Homo sapiens TAF9 Transcription initiation factor TFIID subunit 9

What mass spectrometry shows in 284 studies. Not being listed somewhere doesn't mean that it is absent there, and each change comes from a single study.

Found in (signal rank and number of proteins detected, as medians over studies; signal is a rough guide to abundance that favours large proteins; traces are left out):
- KM12 cells	#1600 of 6700 (1 study)
- NT2-D1 cells	#1500 of 4800 (1 study)
- hESC-derived organoids	#2000 of 7200 (1 study)
- leukemic stem/progenitor cells	#2500 of 7800 (1 study)
- iPSC-derived dopaminergic neurons	#2800 of 8800 (1 study)
- iPSC-derived cardiomyocytes	#3100 of 11000 (1 study)
- mobilized peripheral blood CD34+ cells	#2800 of 8300 (1 study)
- NCI-H929 cells	#2800 of 8500 (1 study)
- VL-17A cells	#2400 of 6100 (1 study)
- RC-K8 cells	#2800 of 7800 (1 study)
- BeWo b30 cells	#2000 of 4000 (1 study)
- EA.hy926 cells	#2800 of 7900 (2 studies, 2600 to 3100)
- MD55A3 cells	#2800 of 7700 (1 study)
- JJN-3 cells	#3000 of 8400 (1 study)
- HMC3 cells	#2900 of 8200 (1 study)
- trophectoderm-like cells	#3100 of 8600 (1 study)
- SNU-423 cells	#2700 of 6600 (1 study)
- Hep3B2.1-7 cells	#2800 of 6600 (1 study)
- SUM159PT cells	#2800 of 6800 (2 studies, 1600 to 4100)
- MOLT-4 cells	#2500 of 5000 (1 study)
- SH-SY5Y cells	#3300 of 8400 (9 studies, middle half 3100 to 4000)
- TEX cells	#2900 of 6800 (1 study)
- OCI-Ly1 cells	#3200 of 7900 (1 study)
- Caco-2 cells	#3100 of 7400 (1 study)
- Caco-2 cells (Homo sapiens with Severe acute respiratory syndrome coronavirus 2)	#3200 of 7400 (1 study)
- 293T cells (Homo sapiens with Severe acute respiratory syndrome coronavirus 2)	#3200 of 7600 (1 study)
- 293T cells	#3200 of 7600 (1 study)
- Calu-3 cells	#3200 of 7400 (1 study)
- H441 cells	#3300 of 7700 (2 studies, 2900 to 3700)
- Huh7 cells (Homo sapiens with Severe acute respiratory syndrome coronavirus 2)	#3300 of 7600 (1 study)
- MM.1S cells	#3100 of 6800 (3 studies, 3100 to 4100)
- PSN1 cells	#3600 of 8900 (1 study)
- vertebra bone marrow	#2800 of 5400 (1 study)
- Flp-In T-REx 293 cells	#3500 of 8300 (1 study)
- MEL202 R625G-DEG cells	#3400 of 7900 (1 study)
- MelJuSo cells	#3200 of 6700 (1 study)
- RKO cells	#3100 of 6500 (6 studies, 2800 to 4300)
- LP-1 cells	#3500 of 8100 (1 study)
- Merkel cell carcinoma xenograft tumor (Homo sapiens with Mus musculus)	#4000 of 11000 (1 study)
- iPSC-derived microglia	#3200 of 6700 (2 studies, 2700 to 3700)
- colorectal tumor	#3900 of 10000 (1 study)
- 22Rv1 cells	#3000 of 6000 (5 studies, 1400 to 4800)
- MIA PaCa-2 cells	#3100 of 6100 (6 studies, 2900 to 3300)
- vertebra	#3000 of 5700 (1 study)
- Burkitt lymphoma tumor	#2800 of 4900 (1 study)
- NCI-H2030 cells	#3200 of 6200 (1 study)
- HMy2.C1R cells	#3500 of 7700 (1 study)
- induced neurons	#3400 of 7000 (2 studies, 3000 to 3800)
- HT-29 cells	#3700 of 8300 (4 studies, 3400 to 4600)
- prostate cancer cells	#4000 of 9600 (1 study)
- H460 cells	#3300 of 6500 (1 study)
- Jurkat cells	#3500 of 7100 (10 studies, middle half 2700 to 3900)
- HEK293 cells	#3500 of 7200 (9 studies, middle half 3100 to 4500)
- A549 cells (Homo sapiens with Influenza A virus)	#3900 of 8800 (2 studies, 3800 to 3900)
- OPM-2 cells	#3700 of 8100 (1 study)
- RPMI-8226 cells	#3300 of 6200 (2 studies, 2900 to 3600)
- SW480 cells	#3600 of 7400 (6 studies, 2300 to 5700)
- Huh7 cells	#3600 of 7500 (8 studies, middle half 3100 to 4500)
- AC16 cells	#3400 of 6500 (2 studies, 3100 to 3700)
- U2OS cells	#3700 of 7800 (6 studies, 3000 to 4500)
- naive T cells	#3100 of 5400 (1 study)
- A2780 cells	#3700 of 7600 (2 studies, 2900 to 4400)
- MAST109 cells	#3900 of 8700 (1 study)
- A375 cells	#3400 of 6500 (8 studies, middle half 3200 to 3600)
- SW620 cells	#3600 of 7300 (2 studies, 3600 to 3700)
- THP-1 cells	#3300 of 5900 (6 studies, 2100 to 4300)
- MCF-7 cells	#3700 of 7400 (11 studies, middle half 2800 to 4600)
- A549 cells (Homo sapiens with Human adenovirus C serotype 5)	#3200 of 5600 (1 study)
- HepG2 cells	#3800 of 7800 (10 studies, middle half 2900 to 4000)
- memory T cells	#3200 of 5500 (1 study)
- NCI-H660 cells	#4200 of 9500 (1 study)
- KM12SM cells	#3500 of 6700 (1 study)
- embryonic stem cells	#3700 of 7200 (3 studies, 3500 to 4000)
- HCT116 cells	#3500 of 6300 (13 studies, middle half 3400 to 4200)
- HEK293T cells	#3800 of 7400 (13 studies, middle half 3500 to 4300)
- KM12C cells	#3600 of 6800 (1 study)
- fibroblasts (Homo sapiens with human cytomegalovirus)	#3600 of 6600 (1 study)
- Capan-2 cells	#3100 of 4900 (1 study)
- peripheral blood AML blasts	#3300 of 5500 (1 study)
- Ramos cells	#3600 of 6600 (3 studies, 3100 to 4700)
- HFFF-TERT fibroblasts	#3400 of 5700 (1 study)
- EBC-1 cells	#3200 of 5000 (2 studies, 1900 to 4400)
- embryoid bodies	#3800 of 7200 (1 study)
- EGI-1 cells	#3400 of 5800 (1 study)
- Mast97 cells	#4200 of 8700 (1 study)
- PANC-1 cells	#4000 of 7800 (3 studies, 3600 to 4000)
- IMR-90 cells	#3900 of 7500 (1 study)
- MV4-11 cells	#3900 of 7400 (3 studies, 3800 to 4100)
- stem cell-derived cerebral organoids	#3400 of 5600 (1 study)
- CD4+ T cells	#4000 of 7700 (2 studies, 2800 to 5300)
- K562 cells	#3900 of 7100 (12 studies, middle half 3400 to 4400)
- KCNR cells	#4300 of 8700 (1 study)
- KYSE-270 cells	#4200 of 8300 (1 study)
- BE(2)-C cells	#4000 of 7400 (1 study)
- peripheral blood leukemia cells	#3500 of 5600 (3 studies, 3300 to 3800)
- Calu-3 cells (Homo sapiens with Severe acute respiratory syndrome coronavirus 2)	#4000 of 7400 (2 studies, 3400 to 4600)
- HFFF-TERT fibroblasts (Homo sapiens with Human betaherpesvirus 5)	#3900 of 7000 (2 studies, 2800 to 4900)
- BT-549 cells	#4000 of 7500 (1 study)
- colorectal cancer organoids	#3700 of 6400 (1 study)
- lung adenocarcinoma cells	#3900 of 7100 (2 studies, 3000 to 4800)
- HaCaT cells	#4300 of 8400 (3 studies, 4200 to 5000)
- SCaBER cells	#3400 of 5400 (1 study)
- LM2 cells	#4000 of 7400 (1 study)
- HT-1080 cells	#4400 of 8900 (1 study)
- HPAF-II cells	#3300 of 4900 (1 study)
- A375R cells	#3500 of 5600 (1 study)
- induced pluripotent stem cells	#4200 of 7800 (7 studies, 2800 to 5800)
- THP-1 macrophages	#3800 of 6300 (2 studies, 3200 to 4400)
- A549 cells	#4100 of 7400 (11 studies, middle half 3700 to 4400)
- IGROV1 cells	#3500 of 5200 (1 study)
- U-87 MG cells	#4300 of 7900 (2 studies, 3900 to 4700)
- HFFF-TERT fibroblasts (Homo sapiens with Vaccinia virus)	#3700 of 5800 (1 study)
- N/TERT-1 keratinocytes	#4000 of 6900 (1 study)
- HPAC cells	#3800 of 6100 (1 study)
- Huh7 cells (Homo sapiens with SARS coronavirus)	#3900 of 6500 (1 study)
- OECM-1 cells	#4000 of 6700 (1 study)
- SU.86.86 cells	#4400 of 7900 (1 study)
- HPNE cells	#3400 of 4900 (1 study)
- SK-MEL-28 cells	#5100 of 11000 (1 study)
- U937 cells	#4000 of 6400 (1 study)
- Ewing sarcoma cells	#4200 of 7300 (1 study)
- iPSC-derived macrophages	#4800 of 9100 (1 study)
- colon cancer cells	#3900 of 6100 (1 study)
- lymphoma cell lines	#4800 of 9100 (1 study)
- SW1463 cells	#4700 of 8600 (1 study)
- aortic smooth muscle cells	#3600 of 5300 (1 study)
- Hs 578T cells	#3700 of 5500 (1 study)
- iPSC-derived midbrain progenitor cells	#4100 of 6700 (1 study)
- NALM-6 cells	#4600 of 8100 (1 study)
- cultured breast cell line	#4200 of 6900 (1 study)
- iPSC-derived neurons	#4400 of 7500 (2 studies)
- cancer cell lines	#4400 of 7300 (1 study)
- BJ-5ta cells	#4100 of 6400 (1 study)
- MCF10A cells	#4400 of 7300 (4 studies, 4100 to 4500)
- PC-3 cells	#4500 of 7500 (3 studies, 4100 to 5100)
- pluripotent stem cells	#3900 of 5600 (1 study)
- MDA-MB-231 cells	#4500 of 7600 (2 studies, 4000 to 5000)
- COR-L24 cells	#4800 of 8500 (1 study)
- LNCaP cells	#4200 of 6600 (3 studies, 4100 to 4600)
- U1 cells (Homo sapiens with Human immunodeficiency virus 1)	#4200 of 6400 (1 study)
- MEG-01 cells	#4500 of 7400 (1 study)
- THP-1 macrophages (Homo sapiens with Vaccinia virus)	#4500 of 7200 (1 study)
- SKOV3-IP1 cells	#4200 of 6300 (1 study)
- SK-MEL-147 cells	#4800 of 8000 (1 study)
- NB4 cells	#4100 of 6000 (1 study)
- GP2d cells	#4200 of 6200 (1 study)
- Kasumi-1 cells	#4100 of 5900 (1 study)
- fibroblasts	#4600 of 7300 (3 studies, 3400 to 4600)
- umbilical vein endothelial cells	#4400 of 6700 (1 study)
- fibroblasts (Homo sapiens with Human betaherpesvirus 5)	#4500 of 6900 (1 study)
- pancreas	#4300 of 6200 (1 study)
- BT-20 cells	#4900 of 8100 (1 study)
- GAMG cells	#4700 of 7400 (1 study)
- articular chondrocytes	#4700 of 7200 (1 study)
- fibroblasts (Homo sapiens with Murine respirovirus)	#4700 of 7300 (1 study)
- MDA-MB-468 cells	#5800 of 11000 (1 study)
- CD34+ hematopoietic stem/progenitor cells	#4600 of 7000 (1 study)
- LS180 cells	#5800 of 11000 (1 study)
- VCaP cells	#4700 of 7100 (1 study)
- mammary xenograft tumor (Homo sapiens with Mus musculus)	#5100 of 8100 (1 study)
- ARPE-19 cells	#5200 of 8300 (1 study)
- glioblastoma	#5200 of 8300 (2 studies, 3700 to 6700)
- SK-MEL-2 cells	#5200 of 8000 (1 study)
- SEM cells	#5200 of 8100 (1 study)
- SK-N-BE(2) cells	#5100 of 7600 (1 study)
- colon organoids	#5100 of 7500 (1 study)
- T-ALL cells	#5100 of 7500 (1 study)
- 1BR3-hTERT cells	#5100 of 7400 (1 study)
- urothelial cells (Homo sapiens with BK polyomavirus)	#5200 of 7500 (1 study)
- glioma stem cells	#5600 of 8500 (2 studies, 4400 to 6800)
- SNU-C5 cells	#5400 of 8000 (1 study)
- BLM cells	#5400 of 7700 (1 study)
- medulloblastoma	#5600 of 8200 (1 study)
- SNU-C5 cells (Homo sapiens with Escherichia coli)	#6000 of 9100 (1 study)
- medulloblastoma tumor	#5700 of 8300 (1 study)
- 1321N1 cells	#6600 of 11000 (1 study)
- D283 Med cells	#6500 of 9600 (1 study)

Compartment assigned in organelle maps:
- nucleus	U2OS cells, NCI-H727 cells, HEK293 cells, SGBS preadipocytes, iNeurons

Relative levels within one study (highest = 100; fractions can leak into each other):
- BT-549 cells 100, MCF7 cells 73, HCC1187 cells 72, LCC2 cells 71, down to HCC70 cells 52
- A375 cells 100, RPMI-7951 cells 86, SK-MEL-3 cells 67, SH-4 cells 62, down to SK-MEL-1 cells 46
- KYSE-270 cells 100, COR-L24 cells 91, SU.86.86 cells 81, TT cells 30
- HLE cells 100, HuH-1 cells 82, HLF cells 77, PH5CH hepatocytes 56, down to SNU-182 cells 45
- MIA PaCa-2 cells 100, HPAC cells 69, PANC-1 cells 53, AsPC-1 cells 29, down to Panc 10.05 cells 28
- HLE cells 100, HuH-1 cells 82, HLF cells 76, PH5CH-LTm cells 69, down to SNU-182 cells 45
- fractions of neural stem cells: nucleus 100, whole 43, cytosol 33

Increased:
- surgically resected breast tissue from patients with triple-negative breast cancer; triple-negative breast tumor vs matched adjacent non-tumor tissue: 1.9-fold (n=9)
- human HEK293T cells; MG132 vs DMSO in complete medium: 1.9-fold (n=4)
- human HEK293T cells; MLN4924 vs DMSO in complete medium: 1.5-fold (n=4)
- human HEK293T cells; MG132 vs DMSO in cysteine-free medium: 2.1-fold (n=4)
- human HFFF-TERT fibroblasts; MG132 (from 2 h after infection) vs no MG132, in vaccinia virus infection at 12 h: 1.5-fold (n=3)
- human IMR90 lung fibroblasts; 8 uM Bortezomib (4 h) vs untreated, proliferative cells: 1.6-fold (n=4)
- human IMR90 lung fibroblasts; 8 uM Bortezomib (4 h) vs untreated, senescent cells: 1.7-fold (n=4)
- human induced pluripotent stem cells 201B7 vs human dermal fibroblasts HDF1388 in culture; iPSC 201B7 vs parental dermal fibroblasts: 2.1-fold (n=3)
- human Ff-I01 iPSCs differentiated into hepatocyte-like cells in 2D culture; day 7 of differentiation vs day 0 iPSCs: 1.3-fold (n=3)
- human K029A melanoma cells; chronic BRAF-inhibitor resistant vs parental, both DMSO-treated: 1.5-fold (n=3)
- in vitro differentiated human SGBS adipocytes; 10 µM TBBPS vs DMSO (8 days): 2-fold (n=4)
- in vitro differentiated human SGBS adipocytes; 10 µM TCBPS vs DMSO (8 days): 1.6-fold (n=4)

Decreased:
- primary B cells isolated from human peripheral blood and cultured; EBV infection (4 days) vs uninfected: 1.4-fold (n=3)
- primary B cells isolated from human peripheral blood and cultured; EBV infection (7 days) vs uninfected: 1.4-fold (n=3)
- human HL-60 acute myeloid leukemia cells; venetoclax-azacitidine resistant subline vs parental: 2.5-fold (n=4)
- human Huh7.5 hepatoma cells transduced with lentivirus; dengue virus 2 infection vs mock, in empty-vector control cells: 1.7-fold (n=5)
- induced hepatocytes differentiated from human iPSCs in culture vs human induced pluripotent stem cells; induced hepatocytes vs iPSCs, both control: 1.9-fold (n=5)
- H9 human embryonic stem cells differentiating into induced neurons by NGN2 induction; day 1 vs day 0 of neuronal differentiation: 1.7-fold (n=2)
- H9 human embryonic stem cells differentiating into induced neurons by NGN2 induction; day 2 vs day 0 of neuronal differentiation: 1.7-fold (n=2)
- H9 human embryonic stem cells differentiating into induced neurons by NGN2 induction; day 4 vs day 0 of neuronal differentiation: 1.8-fold (n=2)
- H9 human embryonic stem cells differentiating into induced neurons by NGN2 induction; day 6 vs day 0 of neuronal differentiation: 1.8-fold (n=2); this study has 3 more such comparisons
- human iPSC-derived cells carrying doxycycline-inducible NGN2, cultured feeder-free; day 7 of neuronal induction vs undifferentiated iPSCs: 1.7-fold (n=3)
- human iPSC-derived cells carrying doxycycline-inducible NGN2, cultured feeder-free; day 14 of neuronal induction vs undifferentiated iPSCs: 1.6-fold (n=3)
- human KOLF2.1J iPSCs differentiated into neurons in culture; day 7 of neuronal differentiation vs undifferentiated iPSCs: 1.9-fold (n=5)
- human KOLF2.1J iPSCs differentiated into neurons in culture; day 21 of neuronal differentiation vs undifferentiated iPSCs: 1.9-fold (n=5)
- human KOLF2.1J iPSCs differentiated into neurons in culture; day 28 of neuronal differentiation vs undifferentiated iPSCs: 2.8-fold (n=5)
- human Ff-I01 iPSCs differentiated into hepatocyte-like cells in 2D culture; day 21 of differentiation vs day 0 iPSCs: 1.6-fold (n=3)
- human K562 chronic myeloid leukemia cells and their imatinib-resistant derivative ImR; imatinib-resistant ImR vs parental K562, both drug-free: 1.5-fold (n=4)
- human LNCaP cells grown in charcoal-stripped serum medium; 10 nM R1881 vs ethanol vehicle: 1.9-fold (n=3)
- human LNCaP cells; compound T (48 h) vs DMSO: 1.5-fold (n=3)
- human MCF7 breast cancer cells; long-term estrogen-deprived (LTED) vs parental, both serum-starved and unstimulated: 1.5-fold (n=3)
- human MCF7 breast cancer cells; tamoxifen-resistant (TAMR) vs parental, both serum-starved and unstimulated: 1.6-fold (n=3)
- human MCF7 breast cancer cells; tamoxifen-resistant (TAMR) cells with 4-hydroxytamoxifen vs parental cells in normal medium: 1.6-fold (n=3)
- human PC3 prostate cancer cells vs human RWPE-1 benign prostate epithelial cells; PC3 prostate cancer cells vs benign RWPE-1 cells, both in MEM: 1.7-fold (n=3)
- human SH-SY5Y neuroblastoma cells; differentiation for 10 days vs undifferentiated, wild type: 1.5-fold (n=3)
- human SW1222 colorectal cancer cells; hypoxia vs normoxia, both at pH 6.4: 1.6-fold (n=3)

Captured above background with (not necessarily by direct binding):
- RNA pull-downs from nuclear extract of human cultured cells; AMANZI G RNA pull-down vs sense control RNA pull-down: 3.8-fold (n=3)
- anti-GFP pull-downs from chromatin extracts of human cultured cells; GFP-NLS-TAF2 pull-down vs control pull-down: quantified only in GFP-NLS-TAF2 (n=3)
- streptavidin pull-downs from human HCT116 cells; base-edited endogenous p53-BirA* fusion vs uncut T2A-BirA* cells (no guide RNA): 5.7-fold (n=3)
- anti-IGF2BP3 or control IgG immunoprecipitates from human HCT116 cells; anti-IGF2BP3 pull-down vs control IgG, tunicamycin: quantified only in IGF2BP3 tunicamycin (n=3)
- streptavidin pull-downs of biotinylated proteins from human HEK293 Flp-In T-REx cells; BioID2-RPA1 pull-down vs parental cells without bait, untreated: quantified only in RPA1 untreated (n=3)
- streptavidin pull-downs of biotinylated proteins from human HEK293 Flp-In T-REx cells; BioID2-RPA3 pull-down vs parental cells without bait, untreated: quantified only in RPA3 untreated (n=3)
- streptavidin pull-downs from human HEK293 cells; tLT330-BirA*Flag pull-down vs BirA*Flag alone: 4.3-fold (n=3)
- streptavidin pull-downs of biotinylated proteins from human HEK293T cells expressing BioID-Myc constructs; BioID-Myc-EYA4 pull-down vs BioID-Myc alone: 4.6-fold (n=4)
- streptavidin pull-downs from human HEK293T cells expressing miniTurbo; G4PID pull-down vs miniTurbo alone: quantified only in G4PID (n=3)
- anti-EVI1 immunoprecipitates from nuclear lysates of human MUTZ3 cells vs IgG control immunoprecipitates from nuclear lysates of human MUTZ3 cells; EVI1 IP vs IgG IP, in 4x PLDLS cells: quantified only in EVI1 IP PLDLS (n=3)
- streptavidin pull-downs from human U2OS cell lines stably expressing TurboID constructs; TurboID-PML wild type vs TurboID alone: quantified only in PML WT (n=3)
- streptavidin pull-downs from human U2OS cell lines stably expressing TurboID constructs; TurboID-PML 3MAS mutant vs TurboID alone: quantified only in PML 3MAS (n=3)

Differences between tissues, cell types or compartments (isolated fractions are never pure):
- Homo sapiens CD4+ T cells; nucleus vs cytosol, resting cells: 6.3-fold higher (n=3)
- human neural stem cells; nucleus vs whole cell input: 2.4-fold higher (n=4)
- human neural stem cells; nucleus vs cytosol: 3.1-fold higher (n=4)
- Homo sapiens; PC3 vs 22RV1 cells, both vehicle controls in full medium: 3.9-fold lower (n=2)

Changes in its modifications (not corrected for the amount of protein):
- S149 phosphorylation (Q16594): human A549 cells; HBSS starvation (1 h) vs fed DMEM: 2.3-fold higher (n=6)
- S149 phosphorylation (Q16594): human BL-2 Burkitt lymphoma cells; 30 min anti-IgM stimulation vs unstimulated, both with DMSO solvent: 2.2-fold higher (n=2)
- S149 phosphorylation (Q16594): human BT-474 cells; 10% serum (10 min) vs untreated: 88-fold higher (n=4)
- S149 phosphorylation (Q16594): human cardiac myocytes (HCM) in culture; 10% serum (10 min) vs untreated: 7.9-fold higher (n=4)
- S149 phosphorylation (Q16594): human coronary artery endothelial cells in culture; VEGFA (15 min) vs untreated: quantified only in VEGFA 15 min (n=4)
- S149 phosphorylation (Q16594): human DLD-1 cells; 10% serum (10 min) vs untreated: 19-fold higher (n=4)
- S149 phosphorylation (Q16594): human HaCaT cells; 10% serum (10 min) vs untreated: 41-fold higher (n=4)
- S149 phosphorylation (Q16594): human MIA PaCa-2 cells; 10% serum (10 min) vs untreated: 2.8-fold higher (n=4)
- S149 phosphorylation (Q16594): human ML-1 cells; 10% serum (10 min) vs untreated: 7.2-fold higher (n=4)
- S149 phosphorylation (Q16594): human skin-derived mast cells cultured from skin; SCF (8 min) vs untreated: quantified only in SCF 8 min (n=3)
- S149 phosphorylation (Q16594): human skin-derived mast cells cultured from skin; SCF (30 min) vs untreated: quantified only in SCF 30 min (n=3)
- S149 phosphorylation (Q16594): human skin-derived mast cells cultured from foreskin tissue; SCF (8 min) vs untreated: quantified only in SCF 8 min (n=3)
- S149 phosphorylation (Q16594): human skin-derived mast cells cultured from foreskin tissue; SCF (30 min) vs untreated: quantified only in SCF 30 min (n=3)
- S149 phosphorylation (Q16594): human SU-DHL-4 cells; additional 10% serum (10 min) vs untreated: 5.5-fold higher (n=4)
- S196 phosphorylation (Q16594): human BL-2 Burkitt lymphoma cells; 30 min anti-IgM stimulation vs unstimulated, both with DMSO solvent: 1.8-fold lower (n=2)
- T159 phosphorylation (Q16594): human BL-2 Burkitt lymphoma cells; 30 min anti-IgM stimulation vs unstimulated, both with DMSO solvent: 1.6-fold lower (n=2)
- T159 phosphorylation (Q16594): human DLD-1 cells; 10% serum (10 min) vs untreated: 46-fold higher (n=4)
- T161 phosphorylation (Q16594): human cardiac myocytes (HCM) in culture; 10% serum (10 min) vs untreated: 19-fold lower (n=4)
- T178 phosphorylation (Q16594): human BL-2 Burkitt lymphoma cells; 30 min anti-IgM stimulation vs unstimulated, both with DMSO solvent: 1.7-fold lower (n=2)
- T178 phosphorylation (Q16594): human cardiac myocytes (HCM) in culture; 10% serum (10 min) vs untreated: 2.5-fold lower (n=4)
- T178 phosphorylation (Q16594): human HaCaT cells; 10% serum (10 min) vs untreated: 24-fold higher (n=4)